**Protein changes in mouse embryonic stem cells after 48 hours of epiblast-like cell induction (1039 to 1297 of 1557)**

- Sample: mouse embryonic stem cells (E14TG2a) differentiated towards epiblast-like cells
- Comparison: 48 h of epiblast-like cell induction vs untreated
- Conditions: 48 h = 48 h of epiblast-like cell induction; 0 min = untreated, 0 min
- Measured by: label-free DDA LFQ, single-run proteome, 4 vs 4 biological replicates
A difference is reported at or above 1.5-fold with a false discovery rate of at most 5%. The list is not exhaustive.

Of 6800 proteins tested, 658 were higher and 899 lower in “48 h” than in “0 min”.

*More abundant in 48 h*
- 14-3-3 protein theta (Ywhaq) [1.6×]
- Cullin-associated NEDD8-dissociated protein 2 (Cand2) [1.6×]
- E3 ubiquitin-protein ligase UHRF1 (Uhrf1) [1.6×]
- Nucleoredoxin (Nxn) [1.6×]
- MORF4 family-associated protein 1 (Mrfap1) [1.6×]
- Nuclear migration protein nudC (Nudc) [1.6×]
- Ras GTPase-activating protein-binding protein 2 (G3bp2) [1.6×]
- Polyadenylate-binding protein (Pabpc4) [1.6×]
- Acetyl-CoA carboxylase 1 (Acaca) [1.6×]
- Prolyl endopeptidase-like (Prepl) [1.6×]
- Amino acid transporter heavy chain SLC3A2 (Slc3a2) [1.6×]
- Ribose-phosphate pyrophosphokinase 2 (Prps2) [1.6×]
- Transmembrane and coiled-coil domain-containing protein 6 (Tmco6) [1.6×]
- Basic helix-loop-helix ARNT-like protein 1 (Bmal1) [1.6×]
- Broad substrate specificity ATP-binding cassette transporter ABCG2 (Abcg2) [1.6×]
- SWI/SNF-related matrix-associated actin-dependent regulator of chromatin subfamily D member 1 (Smarcd1) [1.6×]
- Glycerol-3-phosphate dehydrogenase, mitochondrial (Gpd2) [1.6×]
- CCR4-NOT transcription complex subunit 6 (Cnot6) [1.6×]
- Protein TALPID3 (Talpid3) [1.6×]
- Isopentenyl-diphosphate Delta-isomerase 1 (Idi1) [1.6×]
- SH3 domain-binding protein 5-like (Sh3bp5l) [1.6×]
- Ribosomal biogenesis factor (Rbis) [1.6×]
- Chromobox protein homolog 3 (Cbx3) [1.6×]
- Ubiquilin-2 (Ubqln2) [1.6×]
- Translationally-controlled tumor protein (Tpt1) [1.6×]
- Centromere protein X (Cenpx) [1.6×]
- Armadillo repeat-containing protein 6 (Armc6) [1.6×]
- ARL14 effector protein (Arl14ep) [1.6×]
- Sphingolipid delta(4)-desaturase DES1 (Degs1) [1.6×]
- 85/88 kDa calcium-independent phospholipase A2 (Pla2g6) [1.6×]
- Atlastin-2 (Atl2) [1.6×]
- Ribonucleoside-diphosphate reductase large subunit (Rrm1) [1.6×]
- Importin-8 (Ipo8) [1.6×]
- Evolutionarily conserved signaling intermediate in Toll pathway, mitochondrial (Ecsit) [1.6×]
- Oxidoreductase NAD-binding domain-containing protein 1 (Oxnad1) [1.6×]
- DNA-directed RNA polymerase III subunit RPC7 (Polr3g) [1.6×]
- M-phase phosphoprotein 8 (Mphosph8) [1.6×]
- Receptor expression-enhancing protein 6 (Reep6) [1.6×]
- Ribosome quality control complex subunit TCF25 (Tcf25) [1.6×]
- Inosine-5'-monophosphate dehydrogenase 1 (Impdh1) [1.6×]
- DET1- and DDB1-associated protein 1 (Dda1) [1.6×]
- Histone-lysine N-methyltransferase EHMT1 (Ehmt1) [1.6×]
- Calmodulin-regulated spectrin-associated protein 1 (Camsap1) [1.6×]
- Protein GOLM2 (Golm2) [1.6×]
- Protein PRRC2A (Prrc2a) [1.6×]
- RNA cytosine C(5)-methyltransferase NSUN2 (Nsun2) [1.6×]
- Bifunctional methylenetetrahydrofolate dehydrogenase/cyclohydrolase, mitochondrial (Mthfd2) [1.6×]
- Vesicle-associated membrane protein 8 (Vamp8) [1.6×]
- Nucleolar RNA helicase 2 (Ddx21) [1.6×]
- C-terminal-binding protein 2 (Ctbp2) [1.6×]
- MBT domain-containing protein 1 (Mbtd1) [1.6×]
- Oligoribonuclease, mitochondrial (Rexo2) [1.6×]
- ATP-dependent RNA helicase DHX8 (Dhx8) [1.6×]
- Protein phosphatase 1A (Ppm1a) [1.6×]
- DNA polymerase delta subunit 3 (Pold3) [1.6×]
- Zinc phosphodiesterase ELAC protein 2 (Elac2) [1.6×]
- Chromobox protein homolog 1 (Cbx1) [1.6×]
- Mesencephalic astrocyte-derived neurotrophic factor (Manf) [1.6×]
- Box C/D snoRNA protein 1 (Znhit6) [1.6×]
- RWD domain-containing protein 1 (Rwdd1) [1.6×]
- Methylenetetrahydrofolate reductase (NADPH) (Mthfr) [1.6×]
- NIF3-like protein 1 (Nif3l1) [1.6×]
- Copper transport protein ATOX1 (Atox1) [1.6×]
- Erythroid differentiation-related factor 1 (Edrf1) [1.6×]
- Centrosomal protein 43 (Cep43) [1.6×]
- Phosphorylated adapter RNA export protein (Phax) [1.6×]
- Pirin (Pir) [1.6×]
- Leucine-rich repeat-containing protein 42 (Lrrc42) [1.6×]
- Serine/threonine-protein kinase RIO3 (Riok3) [1.6×]
- Coiled-coil domain-containing protein 9 (Ccdc9) [1.6×]
- dCTP pyrophosphatase 1 (Dctpp1) [1.6×]
- Uncharacterized protein C11orf98 homolog (Q9D937) [1.6×]
- Zinc finger protein 593 (Znf593) [1.6×]
- Heat shock 70 kDa protein 14 (Hspa14) [1.6×]
- Outer kinetochore KNL1 complex subunit KNL1 (Knl1) [1.6×]
- Long-chain fatty acid transport protein 2 (Slc27a2) [1.6×]
- PIN2/TERF1-interacting telomerase inhibitor 1 (Pinx1) [1.6×]
- Ubiquitin carboxyl-terminal hydrolase 15 (Usp15) [1.6×]
- Large ribosomal subunit protein eL32 (Rpl32) [1.6×]
- Protein arginine N-methyltransferase 5 (Prmt5) [1.6×]
- Ribosome biogenesis protein BRX1 homolog (Brix1) [1.5×]
- Mevalonate kinase (Mvk) [1.5×]
- DNA excision repair protein ERCC-6-like (Ercc6l) [1.5×]
- Proliferation marker protein Ki-67 (Mki67) [1.5×]
- Predicted gene 9 (Gm9) [1.5×]
- Small ribosomal subunit protein uS19 (Rps15) [1.5×]
- Zinc finger protein 512 (Znf512) [1.5×]
- Uridine 5'-monophosphate synthase (Umps) [1.5×]
- Peptidyl-prolyl cis-trans isomerase FKBP1A (Fkbp1a) [1.5×]
- tRNA (guanine(37)-N(1))-methyltransferase (Trmt5) [1.5×]
- Kinesin light chain (Klc2) [1.5×]
- Large ribosomal subunit protein eL19 (Rpl19) [1.5×]
- Bromodomain-containing protein 7 (Brd7) [1.5×]
- Surfeit locus protein 2 (Surf2) [1.5×]
- ATP-binding cassette sub-family F member 1 (Abcf1) [1.5×]
- N-alpha-acetyltransferase 25, NatB auxiliary subunit (Naa25) [1.5×]
- Eukaryotic translation initiation factor 3 subunit J-B (Eif3j2/Eif3j1) [1.5×]
- Lactase/phlorizin hydrolase (Lct) [1.5×]
- DNA-directed RNA polymerase (Polr3a) [1.5×]
- Translation machinery-associated protein 7 (Tma7) [1.5×]
- Kinesin-like protein KIF22 (Kif22) [1.5×]
- Adenylosuccinate lyase (Adsl) [1.5×]
- Gem (Nuclear organelle) associated protein 4 (Gemin4) [1.5×]
- Protein CDV3 (Cdv3) [1.5×]
- Proteasome activator complex subunit 2 (Psme2) [1.5×]
- Fatty acyl-CoA reductase 1 (Far1) [1.5×]
- Mitochondrial import inner membrane translocase subunit Tim17-A (Timm17a) [1.5×]
- Frataxin, mitochondrial (Fxn) [1.5×]
- Patatin-like phospholipase domain-containing protein 6 (Pnpla6) [1.5×]
- Chromodomain-helicase-DNA-binding protein 1 (Chd1) [1.5×]
- HEAT repeat-containing protein 3 (Heatr3) [1.5×]
- Mediator of RNA polymerase II transcription subunit 23 (Med23) [1.5×]
- Protein FAM162A (Fam162a) [1.5×]
- 28S rRNA (cytosine-C(5))-methyltransferase (Nsun5) [1.5×]
- RNA polymerase II-associated protein 3 (Rpap3) [1.5×]
- Kinesin-like protein KIF2A (Kif2a) [1.5×]
- WD repeat-containing protein 74 (Wdr74) [1.5×]
- Kinesin-like protein KIF2C (Kif2c) [1.5×]
- Importin-7 (Ipo7) [1.5×]
- Maternal embryonic leucine zipper kinase (Melk) [1.5×]
- Tyrosine--tRNA ligase, mitochondrial (Yars2) [1.5×]
- Protein pelota homolog (Pelo) [1.5×]
- Myb/SANT-like DNA-binding domain-containing protein 2 (Msantd2) [1.5×]
- Large ribosomal subunit protein uL16 (Rpl10) [1.5×]
- Adapter Sh3bgrl (Sh3bgrl) [1.5×]
- Large ribosomal subunit protein P2 (Rplp2) [1.5×]
- Programmed cell death protein 5 (Pdcd5) [1.5×]
- Protein-L-isoaspartate(D-aspartate) O-methyltransferase (Pcmt1) [1.5×]
- Cyclin-dependent kinase 4 (Cdk4) [1.5×]

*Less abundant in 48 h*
- Synaptic vesicle membrane protein VAT-1 homolog (Vat1) [2×]
- 3-ketoacyl-CoA thiolase A, peroxisomal (Acaa1a/Acaa1b) [2×]
- Protein TANC1 (Tanc1) [2×]
- TRIO and F-actin-binding protein (Triobp) [2×]
- Cytochrome c oxidase assembly protein COX20, mitochondrial (Cox20) [2×]
- Glutamine--fructose-6-phosphate aminotransferase [isomerizing] 2 (Gfpt2) [2×]
- Ephrin type-B receptor 4 (Ephb4) [2×]
- Arginine-hydroxylase NDUFAF5, mitochondrial (Ndufaf5) [2×]
- Mitochondrial potassium channel (Ccdc51) [1.9×]
- Erlin-2 (Erlin2) [1.9×]
- RIKEN cDNA A630001G21 gene (A630001G21Rik) [1.9×]
- Alpha-mannosidase 2 (Man2a1) [1.9×]
- NADP-dependent malic enzyme (Me1) [1.9×]
- COMM domain-containing protein 3 (Commd3) [1.9×]
- Methylmalonate-semialdehyde/malonate-semialdehyde dehydrogenase [acylating], mitochondrial (Aldh6a1) [1.9×]
- V-type proton ATPase subunit d 1 (Atp6v0d1) [1.9×]
- Hippocalcin-like protein 1 (Hpcal1) [1.9×]
- Centromere protein T (Cenpt) [1.9×]
- Dystrophin (Dmd) [1.9×]
- Tubulin beta-2B chain (Tubb2b) [1.9×]
- Putative pre-mRNA-splicing factor ATP-dependent RNA helicase DHX32 (Dhx32) [1.9×]
- Death domain-containing protein CRADD (Cradd) [1.9×]
- Enoyl-CoA hydratase domain-containing protein 2, mitochondrial (Echdc2) [1.9×]
- Ubiquitin carboxyl-terminal hydrolase 45 (Usp45) [1.9×]
- F-box only protein 2 (Fbxo2) [1.9×]
- NAD(P)H-hydrate epimerase (Naxe) [1.9×]
- Thioredoxin-related transmembrane protein 2 (Tmx2) [1.9×]
- Propionyl-CoA carboxylase alpha chain, mitochondrial (Pcca) [1.9×]
- Microtubule-associated protein 4 (Map4) [1.9×]
- A-kinase anchor protein 1, mitochondrial (Akap1) [1.9×]
- ATP-dependent 6-phosphofructokinase, platelet type (Pfkp) [1.9×]
- Protein PALS2 (Pals2) [1.9×]
- Rho GTPase-activating protein 17 (Arhgap17) [1.9×]
- Endoplasmic reticulum-Golgi intermediate compartment protein 2 (Ergic2) [1.9×]
- SH3 domain-containing protein 19 (Sh3d19) [1.9×]
- Phosphatidate cytidylyltransferase, mitochondrial (Tamm41) [1.9×]
- DNA replication factor Cdt1 (Cdt1) [1.9×]
- Copper-transporting ATPase 1 (Atp7a) [1.9×]
- Sodium- and chloride-dependent GABA transporter 3 (Slc6a11) [1.9×]
- Pleckstrin homology domain-containing family G member 5 (Plekhg5) [1.9×]
- 55 kDa erythrocyte membrane protein (Mpp1) [1.9×]
- Septin-1 (Septin1) [1.9×]
- Equilibrative nucleoside transporter 1 (Slc29a1) [1.9×]
- 3-ketoacyl-CoA thiolase, mitochondrial (Acaa2) [1.9×]
- CYFIP-related Rac1 interactor B (Cyrib) [1.9×]
- 1-phosphatidylinositol 4,5-bisphosphate phosphodiesterase beta-3 (Plcb3) [1.9×]
- Pyrroline-5-carboxylate reductase 1, mitochondrial (Pycr1) [1.9×]
- Charged multivesicular body protein 5 (Chmp5) [1.9×]
- Small ribosomal subunit protein mS33 (Mrps33) [1.9×]
- Vacuolar protein sorting-associated protein 53 homolog (Vps53) [1.9×]
- Cell surface A33 antigen (Gpa33) [1.9×]
- Copine-1 (Cpne1) [1.9×]
- HCLS1-binding protein 3 (Hs1bp3) [1.9×]
- Mdm2-binding protein (Mtbp) [1.9×]
- N-alpha-acetyltransferase 40 (Naa40) [1.9×]
- Neurofilament medium polypeptide (Nefm) [1.9×]
- COMM domain-containing protein 2 (Commd2) [1.9×]
- Scm-like with four MBT domains protein 1 (Sfmbt1) [1.9×]
- Protein O-glucosyltransferase 1 (Poglut1) [1.9×]
- Bromodomain-containing protein 1 (Brd1) [1.9×]
- Hydroxymethylglutaryl-CoA lyase, mitochondrial (Hmgcl) [1.9×]
- Adenylate kinase isoenzyme 1 (Ak1) [1.9×]
- Coiled-coil domain-containing protein 22 (Ccdc22) [1.9×]
- Ribonuclease T2 (Rnaset2) [1.9×]
- Ubiquitin carboxyl-terminal hydrolase 37 (Usp37) [1.9×]
- L-xylulose reductase (Dcxr) [1.9×]
- Signal transducing adapter molecule 1 (Stam) [1.8×]
- Tumor suppressor ARF (Cdkn2a) [1.8×]
- Sorting nexin-30 (Snx30) [1.8×]
- Golgi apparatus protein 1 (Glg1) [1.8×]
- von Hippel-Lindau disease tumor suppressor (Vhl) [1.8×]
- 3-phosphoinositide-dependent protein kinase 1 (Pdpk1) [1.8×]
- Mothers against decapentaplegic homolog 2 (Smad2) [1.8×]
- Microtubule nucleation factor SSNA1 (Ssna1) [1.8×]
- Hydroxyacyl-coenzyme A dehydrogenase, mitochondrial (Hadh) [1.8×]
- Xyloside xylosyltransferase 1 (Xxylt1) [1.8×]
- TBC1 domain family member 10B (Tbc1d10b) [1.8×]
- Cation-independent mannose-6-phosphate receptor (Igf2r) [1.8×]
- Syntaxin-18 (Stx18) [1.8×]
- Glutaryl-CoA dehydrogenase, mitochondrial (Gcdh) [1.8×]
- Protein NipSnap homolog 2 (Nipsnap2) [1.8×]
- TAF6-like RNA polymerase II p300/CBP-associated factor-associated factor 65 kDa subunit 6L (Taf6l) [1.8×]
- Mitogen-activated protein kinase 9 (Mapk9) [1.8×]
- Mothers against decapentaplegic homolog 3 (Smad3) [1.8×]
- Adenosine 5'-monophosphoramidase HINT2 (Hint2) [1.8×]
- Serine/threonine-protein kinase 38 (Stk38) [1.8×]
- Zinc finger protein 57 (Zfp57) [1.8×]
- TATA element modulatory factor (Tmf1) [1.8×]
- Nuclear factor NF-kappa-B p105 subunit (Nfkb1) [1.8×]
- Coronin-7 (Coro7) [1.8×]
- 1-acyl-sn-glycerol-3-phosphate acyltransferase alpha (Agpat1) [1.8×]
- Retinol dehydrogenase 13 (Rdh13) [1.8×]
- Cytoskeleton-associated protein 4 (Ckap4) [1.8×]
- Aldehyde dehydrogenase family 3 member A2 (Aldh3a2) [1.8×]
- Acylamino-acid-releasing enzyme (Apeh) [1.8×]
- Tubulin alpha-1C chain (Tuba1c) [1.8×]
- Plasma membrane calcium-transporting ATPase 4 (Atp2b4) [1.8×]
- Methyltransferase-like 26 (Mettl26) [1.8×]
- Histone-lysine N-methyltransferase KMT5C (Kmt5c) [1.8×]
- Protein O-mannosyl-transferase TMTC3 (Tmtc3) [1.8×]
- Secernin-2 (Scrn2) [1.8×]
- Twinfilin-1 (Twf1) [1.8×]
- ETS-related transcription factor Elf-2 (Elf2) [1.8×]
- Signal-induced proliferation-associated 1-like protein 2 (Sipa1l2) [1.8×]
- Vang-like protein 2 (Vangl2) [1.8×]
- 2-oxoadipate dehydrogenase complex component E1 (Dhtkd1) [1.8×]
- Golgin subfamily A member 4 (Golga4) [1.8×]
- Zinc finger protein 655 (Znf655) [1.8×]
- Probable E3 ubiquitin-protein ligase IRF2BPL (Irf2bpl) [1.8×]
- Calumenin (Calu) [1.8×]
- 2-amino-3-ketobutyrate coenzyme A ligase, mitochondrial (Gcat) [1.8×]
- Pyridoxal kinase (Pdxk) [1.8×]
- Zinc finger protein 142 (Znf142) [1.8×]
- Coiled-coil domain-containing protein 93 (Ccdc93) [1.8×]
- Alpha-ketoglutarate-dependent dioxygenase alkB homolog 7, mitochondrial (Alkbh7) [1.8×]
- Rap guanine nucleotide exchange factor (GEF) 6 (Rapgef6) [1.8×]
- Aspartyl/asparaginyl beta-hydroxylase (Asph) [1.8×]
- CST complex subunit STN1 (Stn1) [1.8×]
- 2-oxoglutarate dehydrogenase-like, mitochondrial (Ogdhl) [1.8×]
- Endoplasmic reticulum lectin 1 (Erlec1) [1.8×]
- Sphingomyelin phosphodiesterase 2 (Smpd2) [1.8×]
- Sphingosine-1-phosphate lyase 1 (Sgpl1) [1.8×]
- GPI-anchor transamidase (Pigk) [1.8×]
- Mesoderm induction early response protein 1 (Mier1) [1.8×]
- Plasma membrane calcium-transporting ATPase 1 (Atp2b1) [1.8×]
- Copine-3 (Cpne3) [1.8×]
- Annexin A4 (Anxa4) [1.8×]
- Inactive C-alpha-formylglycine-generating enzyme 2 (Sumf2) [1.8×]
- MIF4G domain-containing protein (Mif4gd) [1.8×]
- Mitochondrial nucleoid-associated protein 1 (Mtnap1) [1.8×]